ZNF254, Zinc finger protein 254 in Homo sapiens [O75437]

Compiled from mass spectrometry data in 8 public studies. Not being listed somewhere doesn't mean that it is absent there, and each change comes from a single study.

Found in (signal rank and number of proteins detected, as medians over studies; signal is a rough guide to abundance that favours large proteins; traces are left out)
MDA-MB-468 cells | #6900 of 11000 (1 study)

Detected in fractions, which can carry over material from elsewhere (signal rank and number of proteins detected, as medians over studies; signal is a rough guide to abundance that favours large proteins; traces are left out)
HEK293T cells, microsomes | #550 of 5600 (1 study)

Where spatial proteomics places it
nucleus | NCI-H1975 cells, NCI-H727 cells

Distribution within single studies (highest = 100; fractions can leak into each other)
COG-LL-332h cells 100, Kasumi-9 cells 90, COG-LL-319h cells 81, RCH-ACV cells 72, down to COG-LL-356h cells 19
fractions of HEK293T cells: microsomes 100, SEC61b-positive ER membrane vesicles 45, whole 38

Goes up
22Rv1 prostate cancer cells vs benign RWPE-1 cells, both in MEM, in human 22Rv1 prostate cancer cells vs human RWPE-1 benign prostate epithelial cells: 1.7-fold (n=3)
doxycycline-induced AFG3L2 E408Q vs uninduced (DMSO), in human HEK cells with inducible His-tagged AFG3L2: 2.2-fold (n=5)
doxycycline-induced SPG7 E409Q vs uninduced (DMSO), in human HEK cells with inducible His-tagged SPG7: 2-fold (n=5)
MERS-CoV infection (24 h) vs mock, in human Huh7 hepatoma cells: 1.8-fold (n=3)
LNCaP prostate cancer cells vs benign RWPE-1 cells, both in MEM, in human LNCaP prostate cancer cells vs human RWPE-1 benign prostate epithelial cells: 2-fold (n=3)

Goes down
10 nM R1881 vs ethanol vehicle, in human LNCaP cells grown in charcoal-stripped serum medium: 1.5-fold (n=3)
PROTAC 43 (100 nM, 5 h) vs DMSO, in human MV4-11 leukemia cells: 1.7-fold (n=4)

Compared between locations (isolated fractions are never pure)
microsomes vs cell lysate, in human HEK293T cells expressing cleavable epitope-tagged SEC61b: 2.5-fold higher (n=3)